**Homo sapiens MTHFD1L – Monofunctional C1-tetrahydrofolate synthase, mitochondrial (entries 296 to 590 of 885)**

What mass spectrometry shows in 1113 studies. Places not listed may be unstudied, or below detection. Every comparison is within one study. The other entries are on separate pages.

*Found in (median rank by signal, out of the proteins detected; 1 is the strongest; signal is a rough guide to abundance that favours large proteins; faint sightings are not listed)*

  cardiac endothelial cells — rank 1700 of 8400 (1 study)
  iPSC-derived myoblasts — rank 1400 of 5700 (1 study)
  glioblastoma stem cells — rank 910 of 2500 (1 study)
  pancreatic cancer cells — rank 1500 of 6300 (3 studies, 400 to 4100)
  KURAMOCHI cells — rank 1300 of 5100 (1 study)
  SH-SY5Y cells — rank 1600 of 7300 (14 studies, middle half 1500 to 1700)
  SUIT-2.028 cells — rank 770 of 1700 (1 study)
  MCF-7 cells — rank 1300 of 5000 (25 studies, middle half 1100 to 1900)
  N/TERT keratinocytes — rank 1300 of 4700 (1 study)
  synovial membrane — rank 1500 of 7000 (1 study)
  glioma stem cells — rank 1600 of 7000 (3 studies, 980 to 1800)
  lung adenocarcinoma cells — rank 1600 of 7100 (2 studies, 500 to 2600)
  MDA-MB-435 cells — rank 840 of 2000 (1 study)
  olfactory neuroepithelial cells — rank 1000 of 2900 (1 study)
  A549 cells (Homo sapiens with Influenza B virus) — rank 1400 of 5300 (1 study)
  ChiPS4 cells — rank 1200 of 3900 (1 study)
  THP-1 cells — rank 1300 of 4400 (19 studies, middle half 1000 to 1500)
  T cells — rank 1200 of 4200 (6 studies, 580 to 2400)
  DLD-1 cells — rank 1200 of 3800 (9 studies, middle half 1000 to 1400)
  JeKo-1 cells — rank 1400 of 5500 (1 study)
  AGS cells — rank 1400 of 5300 (3 studies, 1100 to 1400)
  MOLT-16 cells — rank 1100 of 3400 (1 study)
  DKFZ-BT66 cells — rank 1400 of 5700 (1 study)
  ovarian carcinoma — rank 1300 of 4400 (1 study)
  THP-1 cells (Homo sapiens with Semliki Forest virus) — rank 1300 of 4900 (1 study)
  colorectal cancer organoids — rank 1500 of 6300 (2 studies, 990 to 2000)
  neuroepithelial stem cells — rank 1100 of 3200 (1 study)
  K562 cells — rank 1500 of 5900 (21 studies, middle half 890 to 1700)
  LS1034 cells — rank 1700 of 7900 (1 study)
  SU-DIPGXIII cells — rank 980 of 2600 (1 study)
  NCH82 cells — rank 980 of 2600 (1 study)
  P12-ICHIKAWA cells — rank 1100 of 3300 (1 study)
  LM2 cells — rank 1700 of 7400 (1 study)
  lymphoblastoid cells — rank 1200 of 3600 (2 studies, 740 to 1600)
  SET-2 cells — rank 1500 of 5900 (1 study)
  H1792 cells — rank 1100 of 2900 (1 study)
  ECRF24 cells — rank 1100 of 3300 (1 study)
  MM6 cells — rank 1500 of 5900 (1 study)
  RPTEC/TERT1 cells — rank 1100 of 3300 (2 studies, 1100 to 1200)
  gingival fibroblasts (Homo sapiens with Human alphaherpesvirus 1) — rank 1400 of 5200 (1 study)
  BT-20 cells — rank 1800 of 8100 (1 study)
  OV81.2 cells — rank 1700 of 7200 (1 study)
  OE33 cells — rank 1300 of 4600 (2 studies, 1100 to 1600)
  JSQ-3 cells — rank 1100 of 3300 (1 study)
  HCCLM3 cells — rank 1500 of 5800 (1 study)
  Caco-2 cells (Homo sapiens with Severe acute respiratory syndrome coronavirus 2) — rank 1400 of 5100 (4 studies, 1200 to 2400)
  synovial fibroblasts — rank 1600 of 6000 (1 study)
  aortic smooth muscle cells — rank 1500 of 5300 (1 study)
  ES-2 cells — rank 1400 of 4800 (1 study)
  MelJuSo cells — rank 1400 of 5000 (2 studies, 1200 to 1700)
  amniotic fluid cells — rank 1100 of 2700 (1 study)
  K029A cells — rank 1600 of 6600 (1 study)
  JHOC-5 cells — rank 1700 of 6900 (2 studies, 1500 to 1800)
  iPSC-derived astrocytes (Homo sapiens with JC polyomavirus) — rank 1800 of 7600 (1 study)
  tumor pericytes — rank 1500 of 5600 (1 study)
  lentoid bodies — rank 1900 of 8700 (1 study)
  HT-1080 cells — rank 1500 of 5000 (5 studies, 420 to 2100)
  A375R cells — rank 1500 of 5600 (1 study)
  iPSC-derived retinal pigment epithelium — rank 1800 of 7600 (1 study)
  cervical squamous cell carcinoma cells — rank 1600 of 6300 (1 study)
  SK-N-SH cells — rank 1200 of 3300 (1 study)
  SK-N-SH cells (Homo sapiens with Severe acute respiratory syndrome coronavirus 2) — rank 1400 of 4600 (1 study)
  LP-1 cells — rank 1900 of 8100 (1 study)
  LX-2 cells — rank 1800 of 7300 (2 studies, 1400 to 2200)
  AsPC-1 cells — rank 1300 of 4000 (3 studies, 1200 to 2100)
  coronary artery endothelial cells — rank 1300 of 3900 (4 studies, 740 to 1400)
  HPB-ALL cells — rank 1200 of 3200 (1 study)
  MV4-11 cells — rank 1700 of 6300 (6 studies, 1100 to 2600)
  HLE-B3 cells — rank 1400 of 4600 (1 study)
  ovarian clear cell carcinoma cells — rank 1700 of 6100 (1 study)
  22Rv1 cells — rank 1500 of 5100 (8 studies, middle half 1300 to 1800)
  THP-1 macrophages — rank 1500 of 5200 (6 studies, 470 to 2100)
  Ewing sarcoma xenograft tumors (Homo sapiens with Mus musculus) — rank 1600 of 5600 (1 study)
  SK-MEL-239 cells — rank 1500 of 4700 (1 study)
  foreskin fibroblasts — rank 1500 of 5100 (2 studies, 980 to 2100)
  PNT1A cells — rank 1600 of 5300 (1 study)
  SW1990 cells — rank 1800 of 7000 (1 study)
  enteroids — rank 1700 of 6300 (1 study)
  bone marrow stromal stem cells — rank 1300 of 3700 (1 study)
  CD34+ hematopoietic stem/progenitor cells — rank 1800 of 7000 (1 study)
  IMR-90 cells — rank 1900 of 7500 (1 study)
  HEL cells — rank 1600 of 5500 (1 study)
  trophoblast stem cells — rank 1600 of 5200 (2 studies)
  Calu-3 cells — rank 1900 of 7400 (2 studies, 1200 to 2500)
  glioblastoma cells — rank 1700 of 6400 (5 studies, 700 to 4000)
  Panc 10.05 cells — rank 1600 of 5500 (1 study)
  prefrontal cortex — rank 2000 of 8500 (1 study)
  NB1 cells — rank 2000 of 8300 (2 studies, 1800 to 2200)
  T-ALL cells — rank 1900 of 7500 (1 study)
  iPSC-derived cardiomyocytes — rank 1500 of 4600 (8 studies, middle half 1200 to 1700)
  HPAC cells — rank 1100 of 2400 (3 studies, 820 to 1500)
  MDA-MB-231 cells — rank 1500 of 4800 (32 studies, middle half 1200 to 2000)
  tumor — rank 1700 of 6200 (1 study)
  iPSC-derived neuronal cells — rank 1900 of 7600 (1 study)
  OVSAHO cells — rank 1600 of 5000 (1 study)
  IGROV1 cells — rank 1600 of 5200 (1 study)
  microglia — rank 1900 of 7200 (1 study)
  LNCaP cells — rank 1700 of 6000 (7 studies, 1300 to 2200)
  HCT-15 cells — rank 1700 of 5900 (2 studies, 1400 to 2000)
  Huh7 xenograft tumor (Homo sapiens with Mus musculus) — rank 1500 of 4400 (1 study)
  A375 cells — rank 1700 of 6000 (13 studies, middle half 1300 to 2000)
  bone marrow plasma cells — rank 1600 of 4900 (2 studies, 680 to 2500)
  SK-N-SH cells (Homo sapiens with West Nile virus) — rank 1300 of 3200 (1 study)
  pancreatic stellate cells — rank 1500 of 4200 (1 study)
  143B cells — rank 1500 of 4500 (1 study)
  BLM cells — rank 2000 of 7700 (1 study)
  Tig120 fibroblasts — rank 1300 of 3500 (1 study)
  SUIT-2 cells — rank 1100 of 2300 (2 studies, 950 to 1200)
  dermal fibroblasts — rank 1700 of 5300 (10 studies, middle half 1600 to 1800)
  CD4+ CAR-T cells — rank 1600 of 5100 (1 study)
  BT40 cells — rank 1600 of 4600 (1 study)
  induced neurons — rank 1700 of 5900 (5 studies, 760 to 1900)
  LM3 cells — rank 1700 of 5300 (1 study)
  OECM-1 cells — rank 1900 of 6700 (1 study)
  HFF-1 cells — rank 1600 of 4700 (4 studies, 1200 to 1700)
  C-28/I2 cells — rank 1400 of 3800 (1 study)
  HSB-2 cells — rank 1300 of 3300 (1 study)
  urothelial tumoroids — rank 1400 of 3800 (1 study)
  AMO-1 cells — rank 1500 of 3900 (2 studies, 1100 to 1800)
  MKL-1 cells (Homo sapiens with Merkel cell polyomavirus) — rank 1500 of 3900 (1 study)
  coronary artery smooth muscle cells — rank 1400 of 3600 (2 studies)
  BPH1 cells — rank 930 of 1600 (1 study)
  pancreatic neuroendocrine neoplasm — rank 2000 of 7000 (1 study)
  SK-MEL-28 cells — rank 2000 of 7000 (2 studies, 1800 to 2200)
  MKN45 cells — rank 1200 of 2400 (1 study)
  urinary bladder — rank 930 of 1600 (1 study)
  HK-2 cells — rank 1600 of 4600 (2 studies, 1400 to 1800)
  patient-derived tumoroids — rank 1900 of 6600 (1 study)
  pericytes — rank 1900 of 6500 (1 study)
  Capan-2 cells — rank 1700 of 4900 (1 study)
  PC-3 cells — rank 1900 of 6400 (9 studies, middle half 1700 to 2500)
  PEER cells — rank 1400 of 3400 (1 study)
  OCI-AML3 cells — rank 1600 of 4300 (3 studies, 1300 to 1700)
  hESC-derived organoids — rank 2000 of 7200 (1 study)
  cerebral organoids — rank 1900 of 6500 (4 studies, 800 to 3100)
  SNU-387 cells — rank 1900 of 6300 (2 studies, 1500 to 2300)
  ovarian tumor — rank 2100 of 7300 (3 studies, 2100 to 3500)
  SK-N-SH cells (Homo sapiens with Japanese encephalitis virus) — rank 1400 of 3200 (1 study)
  pleura — rank 1800 of 5500 (1 study)
  SQ20B cells — rank 1400 of 3200 (1 study)
  BJ fibroblasts — rank 1200 of 2500 (1 study)
  hCMEC/D3 cells — rank 1800 of 5500 (2 studies, 1300 to 2300)
  OPM-2 cells — rank 2200 of 8100 (1 study)
  UPMD2 cells — rank 1400 of 3200 (1 study)
  iPSC-derived astrocytes — rank 2000 of 6800 (4 studies, 1100 to 2700)
  WI-38 cells — rank 1200 of 2500 (1 study)
  LPS141 cells — rank 2000 of 6600 (1 study)
  colorectal tumor — rank 1800 of 5100 (4 studies, 1600 to 3300)
  AML cells — rank 1900 of 5800 (4 studies, 230 to 3000)
  KM12C cells — rank 2000 of 6800 (1 study)
  KARPAS-45 cells — rank 1400 of 3400 (1 study)
  ABC-1 cells — rank 1400 of 3300 (1 study)
  HMy2.C1R cells — rank 2200 of 7700 (1 study)
  pancreatic β-like cell spheroids — rank 1200 of 2400 (1 study)
  NIH:OVCAR-3 cells — rank 1800 of 4900 (1 study)
  MO3.13 cells — rank 1000 of 1700 (3 studies, 980 to 1000)
  NB4 cells — rank 1800 of 4900 (2 studies, 1700 to 1800)
  blastocyst — rank 1900 of 5800 (1 study)
  NCI-H838 cells — rank 1400 of 3100 (1 study)
  limbal epithelial stem cells — rank 1600 of 4100 (1 study)
  UMRC-2 cells — rank 1200 of 2400 (1 study)
  Mono-Mac-6 cells — rank 2000 of 6000 (1 study)
  organotypic epidermis — rank 2100 of 6700 (1 study)
  Huh1 cells — rank 1900 of 5900 (2 studies, 1200 to 2700)
  articular chondrocytes — rank 2200 of 7200 (1 study)
  T47D cells — rank 1800 of 5200 (6 studies, 1500 to 3100)
  OVCAR-8 cells — rank 2000 of 6300 (2 studies, 1300 to 2800)
  NCI-H2030 cells — rank 1900 of 5600 (2 studies, 1800 to 2000)
  HBEC3-KT cells — rank 1700 of 4600 (1 study)
  bronchial epithelial cells (Homo sapiens with Severe acute respiratory syndrome coronavirus 2) — rank 1900 of 5400 (1 study)
  dental pulp stem cells — rank 1700 of 4400 (1 study)
  activated CD4+ T cells — rank 1500 of 3400 (1 study)
  786-O cells — rank 1100 of 1900 (2 studies, 820 to 1400)
  A-498 cells — rank 2200 of 7400 (1 study)
  BT-474 cells — rank 2000 of 5800 (4 studies, 1700 to 2500)
  hTERT-BJ-5ta fibroblasts — rank 1300 of 2300 (1 study)
  NCI-H1975 cells — rank 1900 of 5500 (2 studies, 1800 to 2100)
  AC16 cells — rank 2100 of 6500 (2 studies, 1700 to 2500)
  LNCaP AI cells — rank 2200 of 6700 (1 study)
  thoracic aorta — rank 2200 of 6800 (1 study)
  MM.1S cells — rank 2000 of 5600 (6 studies, 1300 to 2400)
  KM12SM cells — rank 2200 of 6700 (1 study)
  glioblastoma primary cells — rank 1500 of 3200 (1 study)
  lung microvascular endothelial cells — rank 1800 of 4600 (1 study)
  intrahepatic cholangiocarcinoma cell lines — rank 1400 of 2700 (1 study)
  Caco-2 cells — rank 2000 of 5700 (4 studies, 1600 to 3800)
  VCaP cells — rank 2100 of 6300 (2 studies, 2000 to 2200)
  BT12 cells — rank 1300 of 2400 (1 study)
  GAMG cells — rank 2200 of 7000 (2 studies, 1600 to 2900)
  breast — rank 2100 of 5900 (1 study)
  liver metastasis — rank 2300 of 7000 (1 study)
  pancreatic islets — rank 2100 of 5800 (2 studies, 1900 to 2200)
  RPE1 cells — rank 1700 of 3800 (4 studies, 1500 to 1800)
  ALL-SIL cells — rank 1600 of 3300 (1 study)
  pericytes (Homo sapiens with Severe acute respiratory syndrome coronavirus 2) — rank 2200 of 6500 (1 study)
  colorectal adenoma — rank 2000 of 5200 (2 studies, 1900 to 2000)
  AC16 cells (Homo sapiens with Severe acute respiratory syndrome coronavirus 2) — rank 1800 of 4400 (1 study)
  neuroblastoma cells — rank 1700 of 3800 (1 study)
  iPSC-derived midbrain dopaminergic neurons — rank 2300 of 6800 (2 studies, 1900 to 2600)
  BeWo b30 cells — rank 1700 of 4000 (1 study)
  induced regulatory T cells — rank 1600 of 3500 (1 study)
  bronchial epithelial cells (Homo sapiens with Severe acute respiratory syndrome-related coronavirus) — rank 2000 of 5400 (1 study)
  Hs 766T cells — rank 1300 of 2400 (2 studies, 1200 to 1400)
  WaGa cells (Homo sapiens with Merkel cell polyomavirus) — rank 1700 of 4000 (1 study)
  cartilage chondrocytes — rank 1500 of 3100 (1 study)
  iPSC-derived macrophages — rank 1900 of 4500 (4 studies, 1200 to 2000)
  paraganglioma — rank 1600 of 3500 (1 study)
  MNT-1 cells — rank 2100 of 5800 (2 studies, 1300 to 3000)
  pericytes (Homo sapiens with Human immunodeficiency virus 1 with Severe acute respiratory syndrome coronavirus 2) — rank 2300 of 6500 (1 study)
  A549 cells (Homo sapiens with Severe acute respiratory syndrome coronavirus 2) — rank 1800 of 4100 (4 studies, 920 to 2100)
  EGI-1 cells — rank 2100 of 5800 (1 study)
  IMR-32 cells — rank 1600 of 3200 (1 study)
  SCC61 cells — rank 1600 of 3300 (1 study)
  myoblasts — rank 1500 of 2700 (2 studies, 1100 to 1900)
  placental villi (Homo sapiens with Zika virus) — rank 1600 of 3200 (1 study)
  C1R cells — rank 1400 of 2200 (1 study)
  podocytes — rank 1500 of 2900 (1 study)
  NBL-S cells — rank 1800 of 3900 (1 study)
  keratinocytes — rank 1800 of 4100 (6 studies, 1200 to 2100)
  skeletal muscle myotubes — rank 1700 of 3400 (2 studies, 1600 to 1800)
  HPDE cells — rank 1500 of 2500 (1 study)
  DU145 cells — rank 2300 of 6200 (2 studies, 1900 to 2700)
  myoblasts (Homo sapiens with Zika virus) — rank 1700 of 3300 (1 study)
  mobilized peripheral blood CD34+ cells — rank 2700 of 8300 (1 study)
  H226 cells — rank 1600 of 3100 (1 study)
  substantia nigra — rank 2100 of 5200 (1 study)
  WM-266-4 cells — rank 1500 of 2500 (1 study)
  CaOV3 cells — rank 2100 of 5000 (1 study)
  iPSC-derived podocytes — rank 1700 of 3400 (1 study)
  peripheral blood AML blasts — rank 2200 of 5500 (1 study)
  bronchial epithelial cells — rank 2000 of 4600 (2 studies, 2000 to 2100)
  stem cell-derived cardiomyocyte aggregates — rank 1900 of 4000 (1 study)
  SK-N-BE(2)-C cells — rank 2100 of 4700 (1 study)
  MKN cells — rank 1400 of 2200 (1 study)
  Purkinje cells — rank 1800 of 3400 (1 study)
  451Lu cells — rank 1900 of 4000 (1 study)
  Ewing sarcoma cells — rank 2600 of 7300 (1 study)
  myotubes — rank 1500 of 2500 (3 studies, 990 to 3000)
  intracellular in epithelial cells (Pseudomonas aeruginosa with Homo sapiens) — rank 2000 of 4200 (1 study)
  OE19 cells — rank 1700 of 3200 (1 study)
  diffuse intrinsic pontine glioma cells — rank 1900 of 3800 (1 study)
  blood platelets — rank 2000 of 4100 (1 study)
  lung tumor — rank 2300 of 5700 (4 studies, 1900 to 4700)
  triple-negative breast cancer cells — rank 1500 of 2300 (1 study)
  AML blasts — rank 2300 of 5800 (2 studies, 1500 to 3200)
  THP-1 cells (Homo sapiens with Mycobacterium marinum) — rank 1700 of 3100 (1 study)
  adrenal gland — rank 2600 of 6900 (2 studies)
  acute myeloid leukemia cells — rank 2000 of 4300 (1 study)
  placental villi — rank 1800 of 3200 (1 study)
  NUGC-4 cells — rank 1500 of 2300 (1 study)
  skin organoid epidermis — rank 2700 of 7100 (1 study)
  jejunal enteroids — rank 2600 of 6700 (1 study)
  pancreatic duct-like organoids — rank 2300 of 5200 (2 studies, 1700 to 2900)
  HFF-1 cells (Homo sapiens with Monkeypox virus) — rank 1800 of 3000 (1 study)
  iPSC-derived dopaminergic neurons — rank 3000 of 8800 (1 study)
  3D bone model — rank 1900 of 3300 (1 study)
  adipose-derived stem cells — rank 1800 of 3100 (1 study)
  PL45 cells — rank 1600 of 2500 (1 study)
  MCF7-TR cells — rank 1800 of 3100 (1 study)
  PANC-1 and stellate cell co-culture — rank 1500 of 2200 (1 study)
  2-cell embryo — rank 2500 of 6100 (1 study)
  2102Ep cells — rank 1900 of 3200 (1 study)
  HGEK-16 gingival keratinocytes (Homo sapiens with Aggregatibacter actinomycetemcomitans) — rank 1900 of 3300 (1 study)
  RD cells (Homo sapiens with Enterovirus A71) — rank 1700 of 2600 (1 study)
  bone marrow mesenchymal progenitor cells — rank 1900 of 3500 (1 study)
  pluripotent stem cell-derived neurons — rank 2100 of 4100 (1 study)
  craniopharyngioma — rank 2400 of 5300 (1 study)
  induced hepatocytes — rank 2500 of 5900 (1 study)
  heart left ventricle — rank 2500 of 5500 (1 study)
  cardiac fibroblasts — rank 1900 of 3200 (2 studies, 1200 to 2600)
  peripheral blood leukemia cells — rank 2500 of 5600 (3 studies, 2100 to 2600)
  soleus muscle — rank 2600 of 5800 (1 study)
  brain — rank 2600 of 5700 (2 studies, 1900 to 3300)
  MFM223 and MDA-MB-231 cells — rank 2800 of 6900 (1 study)
  cytotrophoblast progenitor cells — rank 1800 of 2900 (1 study)
  PC-3 and PC-3M cells — rank 1800 of 2600 (1 study)
  breast tumor — rank 2300 of 4400 (4 studies, 1500 to 2800)
  leukemic stem/progenitor cells — rank 3100 of 7800 (1 study)
  epithelial cells — rank 1900 of 2900 (1 study)
  TT cells — rank 3100 of 8100 (1 study)
  anterior lens capsule — rank 2600 of 5500 (1 study)
  brainstem organoids — rank 1900 of 3000 (1 study)
  carotid atherosclerotic plaque — rank 2300 of 4400 (1 study)
  cardiac organoids — rank 2500 of 5200 (2 studies, 2200 to 2900)
  exocrine pancreas — rank 2700 of 5800 (2 studies, 2400 to 3000)
  melanoma — rank 3000 of 7400 (2 studies, 2100 to 4000)
  intestinal epithelial cell monolayers — rank 2600 of 5500 (1 study)
  A549-ACE2 cells (Homo sapiens with Severe acute respiratory syndrome-related coronavirus) — rank 2700 of 5700 (1 study)
  HGEK-16 gingival keratinocytes (Homo sapiens with Aggregatibacter aphrophilus) — rank 2100 of 3300 (1 study)
  epidermis of skin equivalent — rank 2200 of 3700 (1 study)
  medulloblastoma — rank 3300 of 8200 (1 study)
  HGEK-16 gingival keratinocytes — rank 2000 of 3100 (1 study)
  medulloblastoma tumor — rank 3300 of 8300 (1 study)
  hepatocyte-like cells — rank 2100 of 3300 (1 study)
  HGEK-16 gingival keratinocytes (Homo sapiens with Aggregatibacter aphrophilus with Aggregatibacter actinomycetemcomitans) — rank 2100 of 3300 (1 study)